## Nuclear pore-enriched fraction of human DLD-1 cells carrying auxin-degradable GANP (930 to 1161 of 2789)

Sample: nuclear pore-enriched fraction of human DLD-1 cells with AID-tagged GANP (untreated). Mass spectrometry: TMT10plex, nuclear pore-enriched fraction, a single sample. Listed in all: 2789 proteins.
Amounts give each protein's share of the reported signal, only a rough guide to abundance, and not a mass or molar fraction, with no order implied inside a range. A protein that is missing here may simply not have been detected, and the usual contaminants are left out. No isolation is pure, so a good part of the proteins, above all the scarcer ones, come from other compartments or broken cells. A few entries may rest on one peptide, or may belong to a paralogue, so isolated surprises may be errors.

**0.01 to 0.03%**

| Gene name | Accession | Protein name | Annotated in |
| --- | --- | --- | --- |
| AAAS | Q9NRG9 | Aladin | nucleus and nuclear pore complex |
| ABI1 | Q8IZP0 | Abl interactor 1 | cytoplasm and nucleus |
| ABRAXAS1 | Q6UWZ7 | BRCA1-A complex subunit Abraxas 1 | nucleus |
| AHCTF1 | Q8WYP5 | Protein ELYS | cytoplasm and nucleus |
| AP2M1 | Q96CW1 | AP-2 complex subunit mu | cell membrane and membrane |
| ARHGAP17 | Q68EM7 | Rho GTPase-activating protein 17 | membrane and cytoplasm |
| ARPC3 | O15145 | Actin-related protein 2/3 complex subunit 3 | cytoplasm and cytoskeleton |
| ATP13A1 | Q9HD20 | Endoplasmic reticulum transmembrane helix translocase | endoplasmic reticulum |
| BCOR | Q6W2J9 | BCL-6 corepressor | nucleus |
| BEND3 | Q5T5X7 | BEN domain-containing protein 3 | nucleus and nucleolus |
| BRD1 | O95696 | Bromodomain-containing protein 1 | nucleus and chromosome |
| BRD7 | Q9NPI1 | Bromodomain-containing protein 7 | nucleus and chromosome |
| BSG | P35613 | Basigin | melanosome and cell membrane |
| BTAF1 | O14981 | TATA-binding protein-associated factor 172 | nucleus |
| BUD23 | O43709 | 18S rRNA (guanine-N(7))-methyltransferase | nucleus and nucleoplasm |
| BUD31 | P41223 | Protein BUD31 homolog | nucleus |
| CAAP1 | Q9H8G2 | Caspase activity and apoptosis inhibitor 1 |  |
| CACYBP | Q9HB71 | Calcyclin-binding protein | nucleus and cytoplasm |
| CAPRIN1 | Q14444 | Caprin-1 | cytoplasm and cytoplasmic ribonucleoprotein granule |
| CCNT1 | O60563 | Cyclin-T1 | nucleus |
| CCT4 | P50991 | T-complex protein 1 subunit delta | cytoplasm and melanosome |
| CD55 | P08174 | Complement decay-accelerating factor | cell membrane and secreted |
| CDC20 | Q12834 | Cell division cycle protein 20 homolog | cytoplasm and cytoskeleton |
| CDCA8 | Q53HL2 | Borealin | nucleus and nucleolus |
| CDCP1 | Q9H5V8 | CUB domain-containing protein 1 | cell membrane and secreted |
| CENPI | Q92674 | Centromere protein I | nucleus and chromosome |
| CEP128 | Q6ZU80 | Centrosomal protein of 128 kDa | cytoplasm and cytoskeleton |
| CEP350 | Q5VT06 | Centrosome-associated protein 350 | cytoplasm and cytoskeleton |
| CKAP2 | Q8WWK9 | Cytoskeleton-associated protein 2 | cytoplasm and cytoskeleton |
| CMTR1 | Q8N1G2 | Cap-specific mRNA (nucleoside-2'-O-)-methyltransferase 1 | nucleus |
| COBL | O75128 | Protein cordon-bleu | cell membrane and cytoplasm |
| CROCC | Q5TZA2 | Rootletin | cytoplasm and cytoskeleton |
| CTNNBL1 | Q8WYA6 | Beta-catenin-like protein 1 | nucleus and cytoplasm |
| CUL1 | Q13616 | Cullin-1 |  |
| CWC27 | Q6UX04 | Spliceosome-associated protein CWC27 homolog | nucleus |
| CWF19L2 | Q2TBE0 | CWF19-like protein 2 |  |
| CXXC1 | Q9P0U4 | CXXC-type zinc finger protein 1 | nucleus |
| DDB2 | Q92466 | DNA damage-binding protein 2 | nucleus and chromosome |
| DDOST | P39656 | Dolichyl-diphosphooligosaccharide--protein glycosyltransferase 48 kDa subunit | endoplasmic reticulum |
| DDX10 | Q13206 | Probable ATP-dependent RNA helicase DDX10 | cytoplasm and nucleus |
| DDX42 | Q86XP3 | ATP-dependent RNA helicase DDX42 | cytoplasm and nucleus |
| DDX52 | Q9Y2R4 | Probable ATP-dependent RNA helicase DDX52 | nucleus and nucleolus |
| DHX33 | Q9H6R0 | ATP-dependent RNA helicase DHX33 | nucleus and nucleolus |
| DIP2B | Q9P265 | Disco-interacting protein 2 homolog B | cell projection and dendrite |
| DIS3 | Q9Y2L1 | Exosome complex exonuclease RRP44 | cytoplasm and nucleus |
| DOCK7 | Q96N67 | Dedicator of cytokinesis protein 7 | cell projection and axon |
| DOCK9 | Q9BZ29 | Dedicator of cytokinesis protein 9 | endomembrane system |
| DOT1L | Q8TEK3 | Histone-lysine N-methyltransferase, H3 lysine-79 specific | nucleus |
| DSC2 | Q02487 | Desmocollin-2 | cell membrane and cell junction |
| EEFSEC | P57772 | Selenocysteine-specific elongation factor | cytoplasm and nucleus |
| EIF3A | Q14152 | Eukaryotic translation initiation factor 3 subunit A | cytoplasm |
| ELAVL1 | Q15717 | ELAV-like protein 1 | cytoplasm and nucleus |
| EPC2 | Q52LR7 | Enhancer of polycomb homolog 2 | nucleus |
| ESYT1 | Q9BSJ8 | Extended synaptotagmin-1 | endoplasmic reticulum and cell membrane |
| FAM120A | Q9NZB2 | Constitutive coactivator of PPAR-gamma-like protein 1 | cytoplasm and cell membrane |
| FAM169A | Q9Y6X4 | Soluble lamin-associated protein of 75 kDa | nucleus |
| FAM83D | Q9H4H8 | Protein FAM83D | cytoplasm and cytoskeleton |
| FASN | P49327 | Fatty acid synthase | cytoplasm and melanosome |
| FLOT1 | O75955 | Flotillin-1 | cell membrane and endosome |
| FNDC3A | Q9Y2H6 | Fibronectin type-III domain-containing protein 3A | Golgi |
| FNDC3B | Q53EP0 | Fibronectin type III domain-containing protein 3B | membrane |
| FXR2 | P51116 | RNA-binding protein FXR2 | cytoplasm and cytoplasmic ribonucleoprotein granule |
| GDF15 | Q99988 | Growth/differentiation factor 15 | secreted |
| GTF2E2 | P29084 | Transcription initiation factor IIE subunit beta | nucleus |
| GTF2F1 | P35269 | General transcription factor IIF subunit 1 | nucleus |
| GTPBP4 | Q9BZE4 | GTP-binding protein 4 | nucleus and nucleolus |
| HMG20A | Q9NP66 | High mobility group protein 20A | nucleus |
| HMGA1 | P17096 | High mobility group protein HMG-I/HMG-Y | nucleus and chromosome |
| INCENP | Q9NQS7 | Inner centromere protein | nucleus and chromosome |
| INTS3 | Q68E01 | Integrator complex subunit 3 | nucleus and cytoplasm |
| ITGB1 | P05556 | Integrin beta-1 | cell membrane and cell projection |
| JADE3 | Q92613 | Protein Jade-3 |  |
| JUNB | P17275 | Transcription factor JunB | nucleus |
| KANSL1 | Q7Z3B3 | KAT8 regulatory NSL complex subunit 1 | nucleus and chromosome |
| KANSL3 | Q9P2N6 | KAT8 regulatory NSL complex subunit 3 | nucleus and mitochondrion |
| KIN | O60870 | DNA/RNA-binding protein KIN17 | nucleus and cytoplasm |
| KLHL7 | Q8IXQ5 | Kelch-like protein 7 | nucleus and cytoplasm |
| KMT2A | Q03164 | Histone-lysine N-methyltransferase 2A | nucleus |
| KMT2D | O14686 | Histone-lysine N-methyltransferase 2D | nucleus |
| KNL1 | Q8NG31 | Outer kinetochore KNL1 complex subunit KNL1 | nucleus and chromosome |
| KPNB1 | Q14974 | Importin subunit beta-1 | cytoplasm and nucleus |
| LAMB3 | Q13751 | Laminin subunit beta-3 | secreted and extracellular space |
| LIG1 | P18858 | DNA ligase 1 | nucleus |
| LRRC47 | Q8N1G4 | Leucine-rich repeat-containing protein 47 |  |
| LSR | Q86X29 | Lipolysis-stimulated lipoprotein receptor | cell membrane and cell junction |
| LUC7L | Q9NQ29 | Putative RNA-binding protein Luc7-like 1 |  |
| MAGI3 | Q5TCQ9 | Membrane-associated guanylate kinase, WW and PDZ domain-containing protein 3 | cell membrane and cell junction |
| MBD3 | O95983 | Methyl-CpG-binding domain protein 3 | nucleus and chromosome |
| MEAF6 | Q9HAF1 | Chromatin modification-related protein MEAF6 | nucleus and nucleolus |
| MED13L | Q71F56 | Mediator of RNA polymerase II transcription subunit 13-like | nucleus |
| MED25 | Q71SY5 | Mediator of RNA polymerase II transcription subunit 25 | nucleus |
| MOGS | Q13724 | Mannosyl-oligosaccharide glucosidase | endoplasmic reticulum |
| MORF4L2 | Q15014 | Mortality factor 4-like protein 2 | nucleus |
| MPG | P29372 | DNA-3-methyladenine glycosylase | cytoplasm and mitochondrion |
| MRGBP | Q9NV56 | MRG/MORF4L-binding protein | nucleus |
| MTA3 | Q9BTC8 | Metastasis-associated protein MTA3 | nucleus and cytoplasm |
| MVP | Q14764 | Major vault protein | cytoplasm and nucleus |
| NCAPH | Q15003 | Condensin complex subunit 2 | nucleus and cytoplasm |
| NDC1 | Q9BTX1 | Nucleoporin NDC1 | nucleus and nuclear pore complex |
| NHSL1 | Q5SYE7 | NHS-like protein 1 |  |
| NIFK | Q9BYG3 | MKI67 FHA domain-interacting nucleolar phosphoprotein | nucleus and nucleolus |
| NOSIP | Q9Y314 | Nitric oxide synthase-interacting protein | cytoplasm and nucleus |
| NSMCE3 | Q96MG7 | Non-structural maintenance of chromosomes element 3 homolog | cytoplasm and nucleus |
| NSMCE4A | Q9NXX6 | Non-structural maintenance of chromosomes element 4 homolog A | nucleus and chromosome |
| NUDT21 | O43809 | Cleavage and polyadenylation specificity factor subunit 5 | nucleus and cytoplasm |
| NUP42 | O15504 | Nucleoporin NUP42 | nucleus and nuclear pore complex |
| NUP85 | Q9BW27 | Nuclear pore complex protein Nup85 | nucleus and nuclear pore complex |
| PALS1 | Q8N3R9 | Protein PALS1 | Golgi and cell membrane |
| PCM1 | Q15154 | Pericentriolar material 1 protein | cytoplasm and cytoskeleton |
| PHB2 | Q99623 | Prohibitin-2 | mitochondrion and cytoplasm |
| PHC2 | Q8IXK0 | Polyhomeotic-like protein 2 | nucleus |
| PHF2 | O75151 | Lysine-specific demethylase PHF2 | nucleus and nucleolus |
| PLCB3 | Q01970 | 1-phosphatidylinositol 4,5-bisphosphate phosphodiesterase beta-3 | cytoplasm and membrane |
| PLXNB2 | O15031 | Plexin-B2 | cell membrane |
| PNO1 | Q9NRX1 | RNA-binding protein PNO1 | nucleus and nucleolus |
| POLDIP3 | Q9BY77 | Polymerase delta-interacting protein 3 | nucleus and cytoplasm |
| PPP1R9A | Q9ULJ8 | Neurabin-1 | cytoplasm and cytoskeleton |
| PRKRIP1 | Q9H875 | PRKR-interacting protein 1 | nucleus and nucleolus |
| PRPF38B | Q5VTL8 | Pre-mRNA-splicing factor 38B | nucleus |
| PYCR1 | P32322 | Pyrroline-5-carboxylate reductase 1, mitochondrial | mitochondrion |
| RBM10 | P98175 | RNA-binding protein 10 | nucleus |
| RING1 | Q06587 | E3 ubiquitin-protein ligase RING1 | nucleus |
| RNASEH2B | Q5TBB1 | Ribonuclease H2 subunit B | nucleus |
| RPL10A | P62906 | Large ribosomal subunit protein uL1 | cytoplasm |
| RPS20 | P60866 | Small ribosomal subunit protein uS10 | cytoplasm |
| RPS27A | P62979 | Ubiquitin-ribosomal protein eS31 fusion protein | cytoplasm and nucleus |
| RPS7 | P62081 | Small ribosomal subunit protein eS7 | cytoplasm and cytoskeleton |
| RREB1 | Q92766 | Ras-responsive element-binding protein 1 | nucleus |
| RRP12 | Q5JTH9 | RRP12-like protein | nucleus and nucleolus |
| RSRC1 | Q96IZ7 | Serine/Arginine-related protein 53 | nucleus and cytoplasm |
| SAMM50 | Q9Y512 | Sorting and assembly machinery component 50 homolog | mitochondrion and cytoplasm |
| SAP130 | Q9H0E3 | Histone deacetylase complex subunit SAP130 | nucleus |
| SCRIB | Q14160 | Protein scribble homolog | cell membrane and cell junction |
| SENP1 | Q9P0U3 | Sentrin-specific protease 1 | nucleus and cytoplasm |
| SFSWAP | Q12872 | Splicing factor, suppressor of white-apricot homolog | nucleus |
| SH3BGRL2 | Q9UJC5 | SH3 domain-binding glutamic acid-rich-like protein 2 | nucleus |
| SHOC2 | Q9UQ13 | Leucine-rich repeat protein SHOC-2 | cytoplasm and nucleus |
| SLAIN2 | Q9P270 | SLAIN motif-containing protein 2 | cytoplasm and cytoskeleton |
| SLC3A2 | P08195 | Amino acid transporter heavy chain SLC3A2 | apical cell membrane and cell membrane |
| SMARCD2 | Q92925 | SWI/SNF-related matrix-associated actin-dependent regulator of chromatin subfamily D member 2 | nucleus |
| SRCAP | Q6ZRS2 | Helicase SRCAP | nucleus |
| SRGAP1 | Q7Z6B7 | SLIT-ROBO Rho GTPase-activating protein 1 |  |
| SRSF2 | Q01130 | Serine/arginine-rich splicing factor 2 | nucleus and nucleoplasm |
| TAF10 | Q12962 | Transcription initiation factor TFIID subunit 10 | nucleus |
| TAF2 | Q6P1X5 | Transcription initiation factor TFIID subunit 2 | nucleus |
| TFCP2 | Q12800 | Alpha-globin transcription factor CP2 | nucleus |
| THBS1 | P07996 | Thrombospondin-1 | secreted and cell surface |
| TRA2A | Q13595 | Transformer-2 protein homolog alpha | nucleus |
| TRIP12 | Q14669 | E3 ubiquitin-protein ligase TRIP12 | nucleus and nucleoplasm |
| TSR1 | Q2NL82 | Pre-rRNA-processing protein TSR1 homolog | nucleus and nucleolus |
| TUBB6 | Q9BUF5 | Tubulin beta-6 chain | cytoplasm and cytoskeleton |
| TWF1 | Q12792 | Twinfilin-1 | cytoplasm and cytoskeleton |
| TXLNA | P40222 | Alpha-taxilin |  |
| UCHL5 | Q9Y5K5 | Ubiquitin carboxyl-terminal hydrolase isozyme L5 | cytoplasm and nucleus |
| USP6NL | Q92738 | USP6 N-terminal-like protein | Golgi and cytoplasmic vesicle |
| UTRN | P46939 | Utrophin | postsynaptic cell membrane and cytoplasm |
| VPS72 | Q15906 | Vacuolar protein sorting-associated protein 72 homolog | nucleus |
| WDR70 | Q9NW82 | WD repeat-containing protein 70 |  |
| WIPF2 | Q8TF74 | WAS/WASL-interacting protein family member 2 | cytoplasm and cytoskeleton |
| YEATS4 | O95619 | YEATS domain-containing protein 4 | nucleus |
| YTHDF2 | Q9Y5A9 | YTH domain-containing family protein 2 | cytoplasm and cytosol |
| YTHDF3 | Q7Z739 | YTH domain-containing family protein 3 | cytoplasm and cytosol |
| ZMYM4 | Q5VZL5 | Zinc finger MYM-type protein 4 |  |
| ZNF280D | Q6N043 | Zinc finger protein 280D | nucleus |
| ZNF326 | Q5BKZ1 | DBIRD complex subunit ZNF326 | nucleus |
| ZZZ3 | Q8IYH5 | ZZ-type zinc finger-containing protein 3 | nucleus |

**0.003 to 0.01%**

| Gene | Accession | Name | Annotated in |
| --- | --- | --- | --- |
| ABCE1 | P61221 | ATP-binding cassette sub-family E member 1 | cytoplasm and mitochondrion |
| ALKBH5 | Q6P6C2 | RNA demethylase ALKBH5 | nucleus |
| AP3M1 | Q9Y2T2 | AP-3 complex subunit mu-1 | Golgi and cytoplasmic vesicle membrane |
| APTX | Q7Z2E3 | Aprataxin | nucleus and nucleoplasm |
| ARID4A | P29374 | AT-rich interactive domain-containing protein 4A | nucleus |
| ARPC4 | P59998 | Actin-related protein 2/3 complex subunit 4 | cytoplasm and cytoskeleton |
| ASAP1 | Q9ULH1 | Arf-GAP with SH3 domain, ANK repeat and PH domain-containing protein 1 | cytoplasm and membrane |
| ATP6V1A | P38606 | V-type proton ATPase catalytic subunit A | cytoplasm and cytosol |
| AURKB | Q96GD4 | Aurora kinase B | nucleus and chromosome |
| BLM | P54132 | RecQ-like DNA helicase BLM | nucleus |
| BRMS1L | Q5PSV4 | Breast cancer metastasis-suppressor 1-like protein | nucleus |
| CCNK | O75909 | Cyclin-K | nucleus |
| CDK9 | P50750 | Cyclin-dependent kinase 9 | nucleus and cytoplasm |
| CHCHD3 | Q9NX63 | MICOS complex subunit MIC19 | mitochondrion and cytoplasm |
| CLASRP | Q8N2M8 | CLK4-associating serine/arginine rich protein | nucleus |
| CLEC3B | P05452 | Tetranectin | secreted |
| CUL3 | Q13618 | Cullin-3 | nucleus and Golgi |
| DST | Q03001 | Dystonin | cytoplasm and cytoskeleton |
| DYNC1LI1 | Q9Y6G9 | Cytoplasmic dynein 1 light intermediate chain 1 | cytoplasm and chromosome |
| EDC3 | Q96F86 | Enhancer of mRNA-decapping protein 3 | cytoplasm and p-body |
| EHMT1 | Q9H9B1 | Histone-lysine N-methyltransferase EHMT1 | nucleus and chromosome |
| EIF6 | P56537 | Eukaryotic translation initiation factor 6 | cytoplasm and nucleus |
| EXPH5 | Q8NEV8 | Exophilin-5 |  |
| FAM83G | A6ND36 | Protein FAM83G | cytoplasm and cytosol |
| FLOT2 | Q14254 | Flotillin-2 | cell membrane and membrane |
| GNL2 | Q13823 | Nucleolar GTP-binding protein 2 | nucleus and nucleolus |
| GOLGA3 | Q08378 | Golgin subfamily A member 3 | cytoplasm and Golgi |
| GSK3B | P49841 | Glycogen synthase kinase-3 beta | cytoplasm and nucleus |
| HMGN2 | P05204 | Non-histone chromosomal protein HMG-17 | nucleus and cytoplasm |
| HNRNPH1 | P31943 | Heterogeneous nuclear ribonucleoprotein H | nucleus and nucleoplasm |
| HSPB1 | P04792 | Heat shock protein beta-1 | cytoplasm and nucleus |
| IGF2R | P11717 | Cation-independent mannose-6-phosphate receptor | Golgi and endosome membrane |
| KIF14 | Q15058 | Kinesin-like protein KIF14 | nucleus and cytoplasm |
| KLF5 | Q13887 | Krueppel-like factor 5 | nucleus |
| KMT2C | Q8NEZ4 | Histone-lysine N-methyltransferase 2C | nucleus |
| KPNA2 | P52292 | Importin subunit alpha-1 | cytoplasm and nucleus |
| LAMB1 | P07942 | Laminin subunit beta-1 | secreted and extracellular space |
| LRIF1 | Q5T3J3 | Ligand-dependent nuclear receptor-interacting factor 1 | chromosome and nucleus |
| MBD2 | Q9UBB5 | Methyl-CpG-binding domain protein 2 | nucleus and chromosome |
| MED20 | Q9H944 | Mediator of RNA polymerase II transcription subunit 20 | nucleus |
| MED24 | O75448 | Mediator of RNA polymerase II transcription subunit 24 | nucleus |
| MED29 | Q9NX70 | Mediator of RNA polymerase II transcription subunit 29 | nucleus |
| MSL1 | Q68DK7 | Male-specific lethal 1 homolog | nucleus and nucleoplasm |
| NKTR | P30414 | NK-tumor recognition protein | cell membrane |
| OGT | O15294 | UDP-N-acetylglucosamine--peptide N-acetylglucosaminyltransferase 110 kDa subunit | nucleus and cytoplasm |
| PALLD | Q8WX93 | Palladin | cytoplasm and cytoskeleton |
| PATZ1 | Q9HBE1 | POZ-, AT hook-, and zinc finger-containing protein 1 | nucleus |
| PHF10 | Q8WUB8 | PHD finger protein 10 | nucleus |
| PIK3C2A | O00443 | Phosphatidylinositol 4-phosphate 3-kinase C2 domain-containing subunit alpha | cell membrane and cytoplasmic vesicle |
| PPAN | Q9NQ55 | Suppressor of SWI4 1 homolog | nucleus and nucleolus |
| PRC1 | O43663 | Protein regulator of cytokinesis 1 | nucleus and cytoplasm |
| PTPRK | Q15262 | Receptor-type tyrosine-protein phosphatase kappa | cell junction and adherens junction |
| PYM1 | Q9BRP8 | Partner of Y14 and mago | cytoplasm and nucleus |
| RIOX2 | Q8IUF8 | Ribosomal oxygenase 2 | nucleus and nucleolus |
| RPL28 | P46779 | Large ribosomal subunit protein eL28 | cytoplasm |
| RPS18 | P62269 | Small ribosomal subunit protein uS13 | cytoplasm |
| RPS8 | P62241 | Small ribosomal subunit protein eS8 | cytoplasm and membrane |
| SAP30BP | Q9UHR5 | SAP30-binding protein | nucleus |
| SNU13 | P55769 | NHP2-like protein 1 | nucleus and nucleolus |
| TAF9 | Q16594 | Transcription initiation factor TFIID subunit 9 | nucleus |
| TBL1XR1 | Q9BZK7 | F-box-like/WD repeat-containing protein TBL1XR1 | nucleus |
| TMEM43 | Q9BTV4 | Transmembrane protein 43 | endoplasmic reticulum and nucleus |
| YARS1 | P54577 | Tyrosine--tRNA ligase, cytoplasmic | cytoplasm and nucleus |
| YY1 | P25490 | Transcriptional repressor protein YY1 | nucleus |
| ZHX2 | Q9Y6X8 | Zinc fingers and homeoboxes protein 2 | nucleus |
| ZMYND11 | Q15326 | Zinc finger MYND domain-containing protein 11 | nucleus and chromosome |